# TG 16:0_18:2_20:4

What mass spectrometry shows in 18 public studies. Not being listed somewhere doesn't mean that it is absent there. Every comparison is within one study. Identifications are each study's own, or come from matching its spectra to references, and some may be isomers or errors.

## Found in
  liver (Mus musculus) — 3 studies
  basal ganglia (Mus musculus) — 2 studies
  cerebellum (Mus musculus) — 2 studies
  cerebral cortex (Mus musculus) — 2 studies
  hippocampus (Mus musculus) — 2 studies
  hypothalamus (Mus musculus) — 2 studies
  medulla (Mus musculus) — 2 studies
  midbrain (Mus musculus) — 2 studies
  olfactory bulb (Mus musculus) — 2 studies
  pons (Mus musculus) — 2 studies
  thalamus (Mus musculus) — 2 studies
  Abram cells (Canis lupus familiaris) — 1 study
  Angus cells (Canis lupus familiaris) — 1 study
  Bliley cells (Canis lupus familiaris) — 1 study
  C2 cells (Canis lupus familiaris) — 1 study
  CML10C2 cells (Canis lupus familiaris) — 1 study
  CML6M cells (Canis lupus familiaris) — 1 study
  CMT12 cells (Canis lupus familiaris) — 1 study
  CMT27 cells (Canis lupus familiaris) — 1 study
  D17 cells (Canis lupus familiaris) — 1 study
  Den-HSA cells (Canis lupus familiaris) — 1 study
  HMPOS cells (Canis lupus familiaris) — 1 study
  Jones cells (Canis lupus familiaris) — 1 study
  Moresco cells (Canis lupus familiaris) — 1 study
  Nike cells (Canis lupus familiaris) — 1 study
  OSA8 cells (Canis lupus familiaris) — 1 study
  STSA-1 cells (Canis lupus familiaris) — 1 study
  Tyler1 cells (Canis lupus familiaris) — 1 study
  whole body (Haemonchus contortus) — 1 study
  U2OS cells (Homo sapiens) — 1 study
  blood plasma (Homo sapiens) — 1 study
  MIA PaCa-2 cells (Homo sapiens) — 1 study
  PANC-1 cells (Homo sapiens) — 1 study
  retina (Mus musculus) — 1 study
  blood plasma (Mus musculus) — 1 study
  heart (Mus musculus) — 1 study
  liver tumor (Mus musculus) — 1 study
  mPDAC1 cells (Mus musculus) — 1 study
  pancreatic tumor cancer cells (Mus musculus) — 1 study
  pancreatic cancer cells (Mus musculus) — 1 study
  brain (Mus musculus) — 1 study
  blood serum (Rattus norvegicus) — 1 study
  gastrocnemius muscle (Rattus norvegicus) — 1 study
  heart (Rattus norvegicus) — 1 study
  kidney (Rattus norvegicus) — 1 study
  lung (Rattus norvegicus) — 1 study
  liver (Rattus norvegicus) — 1 study

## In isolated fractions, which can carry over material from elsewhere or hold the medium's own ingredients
  skeletal muscle, mitochondria (Mus musculus) — 1 study
  blood plasma, lipoprotein fractions (Mus musculus) — 1 study

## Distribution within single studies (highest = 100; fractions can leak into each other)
  Mus musculus: hypothalamus 100, olfactory bulb 93, hippocampus 79, basal ganglia 54, down to pons 24

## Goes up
  blood plasma of adult human donors | diabetic kidney disease vs healthy control | 1.7-fold (n=15)
  mouse pancreatic ductal adenocarcinoma mPDAC1 cells cultured in tumor interstitial fluid medium (TIFM) | alpha-eleostearic acid (50 uM, 24 h) vs vehicle, in TIFM | 3-fold (n=3)
  mouse pancreatic ductal adenocarcinoma mPDAC1 cells cultured in TIFM supplemented with arginine (1.149 mM) | alpha-eleostearic acid (50 uM, 24 h) vs vehicle, in TIFM plus arginine | 2.3-fold (n=3)
  mouse mPDAC1 pancreatic cancer cells cultured in TIFM (tumor interstitial fluid medium) | tung oil-BSA vs fatty acid-free BSA, cells in TIFM | 2.1-fold (n=3)
  human U2OS osteosarcoma cells expressing Dmr-PERK | dimerizer (8 h) vs untreated | 1.8-fold (n=3)
  human U2OS osteosarcoma cells expressing Dmr-PERK | dimerizer (24 h) vs untreated | 2.8-fold (n=3)

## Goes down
  plasma of female mice with experimental autoimmune encephalomyelitis | lauric acid-rich diet vs normal chow, both with vehicle | 6.4-fold (n=9)
  heart of adult male F344 rats | 8 weeks of endurance training vs sedentary control | 1.7-fold (n=5)
  KrasG12D; Trp53-null mouse pancreatic ductal adenocarcinoma cells (mPDAC1) cultured in RPMI-1640 | lipid-depleted vs lipid-replete serum, in RPMI | 3.6-fold (n=3)
  KrasG12D; Trp53-null mouse pancreatic ductal adenocarcinoma cells (mPDAC1) cultured in TIFM | lipid-depleted vs lipid-replete serum, in TIFM | 15-fold (n=3)
  KrasG12D; Trp53-null mouse pancreatic ductal adenocarcinoma cells (mPDAC1) cultured in TIFM supplemented with 1.149 mM arginine | lipid-depleted vs lipid-replete serum, in TIFM + arginine | 5.3-fold (n=3)